# Sus scrofa XP_020920488.1 (ras suppressor protein 1 isoform X3)

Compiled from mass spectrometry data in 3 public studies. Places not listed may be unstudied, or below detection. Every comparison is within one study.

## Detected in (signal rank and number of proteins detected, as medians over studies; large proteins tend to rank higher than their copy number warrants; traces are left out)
- muscle satellite cells	no. 550 of 2700 (1 study)
- skeletal muscle (thigh)	no. 620 of 1700 (1 study)
- heart	no. 570 of 1300 (2 studies, 510 to 640)
- skeletal muscle (upper arm)	no. 660 of 1600 (1 study)
- skeletal muscle	no. 820 of 1800 (2 studies, 660 to 980)
- biceps femoris muscle	no. 590 of 910 (1 study)